Stab2 Stabilin-2 in Mus musculus

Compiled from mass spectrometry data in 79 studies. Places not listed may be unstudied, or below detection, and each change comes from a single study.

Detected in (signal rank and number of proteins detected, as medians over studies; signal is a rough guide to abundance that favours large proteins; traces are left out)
• liver endothelial cells | no. 16 of 4100 (1 study)
• liver sinusoidal endothelial cells | no. 45 of 6500 (1 study)
• liver-recruited macrophages | no. 1300 of 4600 (1 study)
• spleen | no. 1700 of 7500 (9 studies, middle half 1400 to 2000)
• fetal liver HSPCs | no. 1500 of 3800 (1 study)
• liver | no. 2300 of 5300 (66 studies, middle half 1500 to 2800)
• cortical GFP-negative cells | no. 2300 of 4700 (1 study)
• bone marrow | no. 3200 of 7600 (2 studies, 2900 to 3400)
• quadriceps muscle | no. 2700 of 4000 (1 study)
• hepatocytes | no. 3100 of 5300 (2 studies, 2100 to 4100)
• brain | no. 4900 of 11000 (1 study)
• kidney | no. 5400 of 11000 (1 study)

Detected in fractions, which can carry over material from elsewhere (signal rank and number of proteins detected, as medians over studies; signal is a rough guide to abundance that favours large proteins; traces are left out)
• spleen, integral membranes | no. 52 of 2200 (1 study)
• liver, post-nuclear supernatant | no. 1000 of 3800 (1 study)
• liver, cytoplasm | no. 1900 of 6600 (1 study)

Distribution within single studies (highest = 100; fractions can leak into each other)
• liver 100, brain 16, kidney 10
• liver 100, brain 30, kidney 23
• spleen 100, bone marrow 43, liver 37

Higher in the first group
• Compound 27 Elovl1 inhibitor (7 days) vs vehicle — membrane fraction of bone marrow cells from INR leukemic mice co-cultured with bone marrow endothelial cells — 2.9× (n=3)
• Apc/Smad4 intestinal cancer cachexia vs wild-type littermates, females — liver of C57BL/6N-background mice — 1.6× (n=2)
• Apc/Smad4 intestinal cancer cachexia vs wild-type littermates, males — liver of C57BL/6N-background mice — 1.5× (n=2)
• p62 T352A knock-in vs p62 wild type, both with hepatocyte Atg7 knockout — cytoplasmic fraction of livers from 3-month-old C57BL/6 mice — 2.4×

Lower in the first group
• 4 weeks vs 1 week of age — liver of C57BL/6J mice — 2.4× (n=10)
• hepatocyte-specific Atg7 knockout vs control — cytoplasmic fraction of livers from 3-month-old C57BL/6 mice — 2.2×
• 24 h 2D culture of primary hepatocytes vs whole liver — primary hepatocytes isolated from liver of adult male C57BL/6NTac mice and 2D-cultured vs liver of adult male C57BL/6NTac mice — 8.8× (n=8)
• 4 weeks vs 1 week of age — spleen of C57BL/6J mice — 1.9× (n=10)

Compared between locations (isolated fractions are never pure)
• kidney vs brain — Mus musculus — 1.4× lower (n=2)
• kidney vs liver, ZT10 — Mus musculus nuclear extract — quantified only in Liver ZT10 (n=3)
• liver vs brain — Mus musculus — 6.1× higher (n=2)
• liver vs brain — Mus musculus — 3.3× higher (n=2)
• lung vs liver, ZT10 — Mus musculus nuclear extract — quantified only in Liver ZT10 (n=3)